Hordeum vulgare A0A287EVF6 (AA_TRNA_LIGASE_II domain-containing protein)

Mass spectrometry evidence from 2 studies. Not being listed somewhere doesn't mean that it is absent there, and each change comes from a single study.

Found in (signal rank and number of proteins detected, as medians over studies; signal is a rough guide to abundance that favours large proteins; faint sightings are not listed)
* shoot  #1100 of 1800 (1 study)
* root  #1200 of 1900 (1 study)
* root tip  #2400 of 3900 (1 study)

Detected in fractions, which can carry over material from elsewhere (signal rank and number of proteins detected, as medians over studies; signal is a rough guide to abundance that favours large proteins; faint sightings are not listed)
* root tip, chromosome-depleted fraction  #1100 of 4200 (1 study)